== Gallus gallus Protein phosphatase 4 regulatory subunit 1 (PPP4R1) ==

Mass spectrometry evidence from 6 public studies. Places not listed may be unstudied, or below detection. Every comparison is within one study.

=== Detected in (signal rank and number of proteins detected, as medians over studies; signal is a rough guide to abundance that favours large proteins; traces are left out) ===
  midbrain | no. 1800 of 5800 (1 study)
  brain | no. 1900 of 6300 (1 study)
  chondrogenic micromass culture | no. 2200 of 5900 (1 study)
  DT40 cells | no. 2100 of 5100 (2 studies, 1300 to 2900)
  bursa of Fabricius (Gallus gallus with Reticuloendotheliosis virus) | no. 2300 of 5600 (1 study)

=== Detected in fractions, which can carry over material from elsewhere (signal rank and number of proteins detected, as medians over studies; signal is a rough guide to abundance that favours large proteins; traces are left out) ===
  DT40 cells, chromatin | no. 1200 of 4200 (1 study)

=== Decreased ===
  chondrogenic micromass cultures from chicken embryonic limb bud chondroprogenitor cells; day 15 vs day 1 of chondrogenic culture: 2.6-fold (n=3)
  chondrogenic micromass cultures from chicken embryonic limb bud chondroprogenitor cells; day 6 vs day 1 of chondrogenic culture: 2.1-fold (n=3)